## Fibronectin (A0A480HYV8) in Sus scrofa

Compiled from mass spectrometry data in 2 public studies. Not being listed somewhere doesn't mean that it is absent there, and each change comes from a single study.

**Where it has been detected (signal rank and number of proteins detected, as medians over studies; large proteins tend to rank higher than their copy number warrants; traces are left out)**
- small intestine submucosa [#73 of 1300 (1 study)]
- vocal fold [#170 of 1600 (1 study)]
- oocytes [#690 of 1700 (1 study)]